VPS25 Vacuolar protein-sorting-associated protein 25 in Bos taurus

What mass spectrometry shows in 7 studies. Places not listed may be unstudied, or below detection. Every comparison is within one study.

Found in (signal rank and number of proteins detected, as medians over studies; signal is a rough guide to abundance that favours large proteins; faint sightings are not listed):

granulosa cells — #1000 of 4100 (1 study)
kidney — #1500 of 5200 (1 study)
submandibular gland — #1700 of 3100 (1 study)
rumen epithelium — #1900 of 3000 (1 study)
testis — #2700 of 4400 (1 study)
anterior pituitary — #2600 of 3800 (1 study)

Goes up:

heat inactivation after EV depletion vs heat inactivation before EV depletion — small extracellular vesicles isolated by ultracentrifugation from foetal bovine serum — 1.8-fold (n=3)